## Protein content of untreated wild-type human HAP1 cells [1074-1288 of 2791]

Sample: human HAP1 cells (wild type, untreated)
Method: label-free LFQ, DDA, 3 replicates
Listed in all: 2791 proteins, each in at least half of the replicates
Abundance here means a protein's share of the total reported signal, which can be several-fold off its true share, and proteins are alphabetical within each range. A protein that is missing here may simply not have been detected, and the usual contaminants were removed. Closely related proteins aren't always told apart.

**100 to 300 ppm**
Gene name	Accession	Description
ALDH7A1	P49419	Alpha-aminoadipic semialdehyde dehydrogenase
AP2M1	Q96CW1	AP-2 complex subunit mu
APEH	P13798	Acylamino-acid-releasing enzyme
ARPC3	O15145	Actin-related protein 2/3 complex subunit 3
ARPC5	O15511	Actin-related protein 2/3 complex subunit 5
ATP5F1E/ATP5F1EP2	P56381	ATP synthase F(1) complex subunit epsilon, mitochondrial
ATP5PF	P18859	ATP synthase peripheral stalk subunit F6, mitochondrial
BTF3	P20290	Transcription factor BTF3
CARS1	P49589	Cysteine--tRNA ligase, cytoplasmic
CDK4	P11802	Cyclin-dependent kinase 4
CHERP	Q8IWX8	Calcium homeostasis endoplasmic reticulum protein
CLPX	O76031	ATP-dependent clpX-like chaperone, mitochondrial
CMPK1	P30085	UMP-CMP kinase
COASY	Q13057	Bifunctional coenzyme A synthase
COLGALT1	Q8NBJ5	Procollagen galactosyltransferase 1
COTL1	Q14019	Coactosin-like protein
CTNNB1	P35222	Catenin beta-1
CUL4B	Q13620	Cullin-4B
CYB5R3	P00387	NADH-cytochrome b5 reductase 3
DCTPP1	Q9H773	dCTP pyrophosphatase 1
DCXR	Q7Z4W1	L-xylulose reductase
DDX24	Q9GZR7	ATP-dependent RNA helicase DDX24
DNAJB1	P25685	DnaJ homolog subfamily B member 1
DNAJC8	O75937	DnaJ homolog subfamily C member 8
DPP3	Q9NY33	Dipeptidyl peptidase 3
DYNLL1	P63167	Dynein light chain 1, cytoplasmic
ECH1	Q13011	Delta(3,5)-Delta(2,4)-dienoyl-CoA isomerase, mitochondrial
EEF1E1	O43324	Eukaryotic translation elongation factor 1 epsilon-1
EIF2B2	P49770	Translation initiation factor eIF2B subunit beta
EVPL	Q92817	Envoplakin
FAM136A	Q96C01	Protein FAM136A
FAM50A	Q14320	Protein FAM50A
FAM98B	Q52LJ0	Protein FAM98B
FANCI	Q9NVI1	Fanconi anemia group I protein
GGCT	O75223	Gamma-glutamylcyclotransferase
GPX1	P07203	Glutathione peroxidase 1
GRHPR	Q9UBQ7	Glyoxylate reductase/hydroxypyruvate reductase
HECTD1	Q9ULT8	E3 ubiquitin-protein ligase HECTD1
HMGN5	P82970	High mobility group nucleosome-binding domain-containing protein 5
HYPK	Q9NX55	Huntingtin-interacting protein K
IPO5	O00410	Importin-5
KIF2C	Q99661	Kinesin-like protein KIF2C
LACTB	P83111	Serine beta-lactamase-like protein LACTB, mitochondrial
LETM1	O95202	Mitochondrial proton/calcium exchanger protein
LSS	P48449	Lanosterol synthase
LUC7L	Q9NQ29	Putative RNA-binding protein Luc7-like 1
LYAR	Q9NX58	Cell growth-regulating nucleolar protein
MT-CO2	P00403	Cytochrome c oxidase subunit 2
MTPN	P58546	Myotrophin
NCBP1	Q09161	Nuclear cap-binding protein subunit 1
NOP2	P46087	28S rRNA (cytosine(4447)-C(5))-methyltransferase
NPC2	P61916	NPC intracellular cholesterol transporter 2
NSDHL	Q15738	Sterol-4-alpha-carboxylate 3-dehydrogenase, decarboxylating
NXN	Q6DKJ4	Nucleoredoxin
POLR2E	P19388	DNA-directed RNA polymerases I, II, and III subunit RPABC1
PPIL1	Q9Y3C6	Peptidyl-prolyl cis-trans isomerase-like 1
PREP	P48147	Prolyl endopeptidase
PRPF31	Q8WWY3	U4/U6 small nuclear ribonucleoprotein Prp31
PRPF4	O43172	U4/U6 small nuclear ribonucleoprotein Prp4
PSMG1	O95456	Proteasome assembly chaperone 1
PTMS	P20962	Parathymosin
RAE1	P78406	mRNA export factor RAE1
RHOA	P61586	Transforming protein RhoA
RPL36A	P83881	Large ribosomal subunit protein eL42
SAR1A	Q9NR31	Small COPII coat GTPase SAR1A
SDCBP	O00560	Syntenin-1
SEH1L	Q96EE3	Nucleoporin SEH1
SMARCA4	P51532	SWI/SNF-related matrix-associated actin-dependent regulator of chromatin subfamily A member 4
SNX1	Q13596	Sorting nexin-1
SNX12	Q9UMY4	Sorting nexin-12
STAG2	Q8N3U4	Cohesin subunit SA-2
STAU1	O95793	Double-stranded RNA-binding protein Staufen homolog 1
THOC5	Q13769	THO complex subunit 5
TOMM40	O96008	Mitochondrial import receptor subunit TOM40 homolog
TRMT10C	Q7L0Y3	tRNA methyltransferase 10 homolog C
UBA6	A0AVT1	Ubiquitin-like modifier-activating enzyme 6
UBE2V2	Q15819	Ubiquitin-conjugating enzyme E2 variant 2
UBTF	P17480	Nucleolar transcription factor 1
UQCRB	P14927	Cytochrome b-c1 complex subunit 7
UQCRFS1/UQCRFS1P1	P47985	Cytochrome b-c1 complex subunit Rieske, mitochondrial
UROD	P06132	Uroporphyrinogen decarboxylase
USP10	Q14694	Ubiquitin carboxyl-terminal hydrolase 10
VBP1	P61758	Prefoldin subunit 3
VRK1	Q99986	Serine/threonine-protein kinase VRK1
WDR43	Q15061	WD repeat-containing protein 43
YBX3	P16989	Y-box-binding protein 3
ZC3H15	Q8WU90	Zinc finger CCCH domain-containing protein 15

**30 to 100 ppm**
Symbol	Accession	Protein name
ACOX1	Q15067	Peroxisomal acyl-coenzyme A oxidase 1
ACTL8	Q9H568	Actin-like protein 8
ADD1	P35611	Alpha-adducin
ADRM1	Q16186	Proteasomal ubiquitin receptor ADRM1
AKR7A2	O43488	Aflatoxin B1 aldehyde reductase member 2
ANXA4	P09525	Annexin A4
AP2A1	O95782	AP-2 complex subunit alpha-1
AP3D1	O14617	AP-3 complex subunit delta-1
AQR	O60306	RNA helicase aquarius
ARL1	P40616	ADP-ribosylation factor-like protein 1
ARPC1B	O15143	Actin-related protein 2/3 complex subunit 1B
ATOX1	O00244	Copper transport protein ATOX1
ATP1B3	P54709	Sodium/potassium-transporting ATPase subunit beta-3
BUD31	P41223	Protein BUD31 homolog
CAPN2	P17655	Calpain-2 catalytic subunit
CASP3	P42574	Caspase-3
CBX1	P83916	Chromobox protein homolog 1
CCAR1	Q8IX12	Cell division cycle and apoptosis regulator protein 1
CCNB1	P14635	G2/mitotic-specific cyclin-B1
CDK5	Q00535	Cyclin-dependent kinase 5
CDV3	Q9UKY7	Protein CDV3 homolog
CHMP4B	Q9H444	Charged multivesicular body protein 4b
CHMP5	Q9NZZ3	Charged multivesicular body protein 5
CIAPIN1	Q6FI81	Anamorsin
CNOT1	A5YKK6	CCR4-NOT transcription complex subunit 1
CPT2	P23786	Carnitine O-palmitoyltransferase 2, mitochondrial
CUL1	Q13616	Cullin-1
DBNL	Q9UJU6	Drebrin-like protein
DHX36	Q9H2U1	ATP-dependent DNA/RNA helicase DHX36
DNAJC9	Q8WXX5	DnaJ homolog subfamily C member 9
DNMBP	Q6XZF7	Dynamin-binding protein
DYNC1LI1	Q9Y6G9	Cytoplasmic dynein 1 light intermediate chain 1
EDC4	Q6P2E9	Enhancer of mRNA-decapping protein 4
EFL1	Q7Z2Z2	Elongation factor-like GTPase 1
EIF2B3	Q9NR50	Translation initiation factor eIF2B subunit gamma
ELAC2	Q9BQ52	Zinc phosphodiesterase ELAC protein 2
ELOB	Q15370	Elongin-B
EPB41	P11171	Protein 4.1
ERP44	Q9BS26	Endoplasmic reticulum resident protein 44
ESYT1	Q9BSJ8	Extended synaptotagmin-1
EXOSC7	Q15024	Exosome complex component RRP42
FLOT2	Q14254	Flotillin-2
GNAI2	P04899	Guanine nucleotide-binding protein G(i) subunit alpha-2
GPATCH8	Q9UKJ3	G patch domain-containing protein 8
GPX4	P36969	Phospholipid hydroperoxide glutathione peroxidase GPX4
GRPEL1	Q9HAV7	GrpE protein homolog 1, mitochondrial
GRWD1	Q9BQ67	Glutamate-rich WD repeat-containing protein 1
GYG1	P46976	Glycogenin-1
HSD17B12	Q53GQ0	Very-long-chain 3-oxoacyl-CoA reductase
IARS2	Q9NSE4	Isoleucine--tRNA ligase, mitochondrial
IDE	P14735	Insulin-degrading enzyme
ISOC2	Q96AB3	Isochorismatase domain-containing protein 2
ITGB1	P05556	Integrin beta-1
KPNA1	P52294	Importin subunit alpha-5
KPNA4	O00629	Importin subunit alpha-3
LAMTOR1	Q6IAA8	Ragulator complex protein LAMTOR1
LSM7	Q9UK45	U6 snRNA-associated Sm-like protein LSm7
LSM8	O95777	U6 snRNA-associated Sm-like protein LSm8
MAPRE2	Q15555	Microtubule-associated protein RP/EB family member 2
MLLT11	Q13015	Protein AF1q
MTAP	Q13126	S-methyl-5'-thioadenosine phosphorylase
MTHFD2	P13995	Bifunctional methylenetetrahydrofolate dehydrogenase/cyclohydrolase, mitochondrial
MYDGF	Q969H8	Myeloid-derived growth factor
MYL6	P60660	Myosin light polypeptide 6
NCKAP1	Q9Y2A7	Nck-associated protein 1
NDUFA9	Q16795	NADH dehydrogenase [ubiquinone] 1 alpha subcomplex subunit 9, mitochondrial
NEDD8	Q15843	Ubiquitin-like protein NEDD8
NHP2	Q9NX24	H/ACA ribonucleoprotein complex subunit 2
NIP7	Q9Y221	60S ribosome subunit biogenesis protein NIP7 homolog
NKRF	O15226	NF-kappa-B-repressing factor
NME1	P15531	Nucleoside diphosphate kinase A
NUP188	Q5SRE5	Nucleoporin NUP188
NUP37	Q8NFH4	Nucleoporin Nup37
NUP50	Q9UKX7	Nuclear pore complex protein Nup50
OGA	O60502	Protein O-GlcNAcase
OGT	O15294	UDP-N-acetylglucosamine--peptide N-acetylglucosaminyltransferase 110 kDa subunit
PABPN1/BCL2L2	Q86U42	Polyadenylate-binding protein 2
PCK2	Q16822	Phosphoenolpyruvate carboxykinase [GTP], mitochondrial
PDE12	Q6L8Q7	2',5'-phosphodiesterase 12
PDLIM5	Q96HC4	PDZ and LIM domain protein 5
PES1	O00541	Pescadillo homolog
PIR	O00625	Pirin
PLK1	P53350	Serine/threonine-protein kinase PLK1
PMVK	Q15126	Phosphomevalonate kinase
POLA1	P09884	DNA polymerase alpha catalytic subunit
POLD2	P49005	DNA polymerase delta subunit 2
PPME1	Q9Y570	Protein phosphatase methylesterase 1
PPP3CA/PPP3CB	Q08209	Protein phosphatase 3 catalytic subunit alpha
PQBP1	O60828	Polyglutamine-binding protein 1
PRRC2C	Q9Y520	Protein PRRC2C
PSMD9	O00233	26S proteasome non-ATPase regulatory subunit 9
PSPH	P78330	Phosphoserine phosphatase
PYCR1	P32322	Pyrroline-5-carboxylate reductase 1, mitochondrial
RFC4	P35249	Replication factor C subunit 4
RRP12	Q5JTH9	RRP12-like protein
SBDS	Q9Y3A5	Ribosome maturation protein SBDS
SCP2	P22307	Sterol carrier protein 2
SDHB	P21912	Succinate dehydrogenase [ubiquinone] iron-sulfur subunit, mitochondrial
SEPTIN11	Q9NVA2	Septin-11
SKP1	P63208	S-phase kinase-associated protein 1
SNRPB2	P08579	U2 small nuclear ribonucleoprotein B''
SPCS2	Q15005	Signal peptidase complex subunit 2
SPTBN1	Q01082	Spectrin beta chain, non-erythrocytic 1
SRSF4	Q08170	Serine/arginine-rich splicing factor 4
SRSF5	Q13243	Serine/arginine-rich splicing factor 5
STAT3	P40763	Signal transducer and activator of transcription 3
STT3A	P46977	Dolichyl-diphosphooligosaccharide--protein glycosyltransferase subunit STT3A
SUCLG2	Q96I99	Succinate--CoA ligase [GDP-forming] subunit beta, mitochondrial
TBL3	Q12788	Transducin beta-like protein 3
TBRG4	Q969Z0	FAST kinase domain-containing protein 4
TKFC	Q3LXA3	Triokinase/FMN cyclase
TMEM33	P57088	Transmembrane protein 33
TOMM22	Q9NS69	Mitochondrial import receptor subunit TOM22 homolog
TSFM	P43897	Elongation factor Ts, mitochondrial
TSNAX	Q99598	Translin-associated protein X
TSR1	Q2NL82	Pre-rRNA-processing protein TSR1 homolog
TUBA4A	P68366	Tubulin alpha-4A chain
TXNDC12	O95881	Thioredoxin domain-containing protein 12
UBE2S	Q16763	Ubiquitin-conjugating enzyme E2 S
UBR4	Q5T4S7	E3 ubiquitin-protein ligase UBR4
UCK2	Q9BZX2	Uridine-cytidine kinase 2
VAPA	Q9P0L0	Vesicle-associated membrane protein-associated protein A
VPS26A	O75436	Vacuolar protein sorting-associated protein 26A
VTA1	Q9NP79	Vacuolar protein sorting-associated protein VTA1 homolog
WDR18	Q9BV38	WD repeat-containing protein 18
WDR75	Q8IWA0	WD repeat-containing protein 75
ZC3H7B	Q9UGR2	Zinc finger CCCH domain-containing protein 7B
ZRANB2	O95218	Zinc finger Ran-binding domain-containing protein 2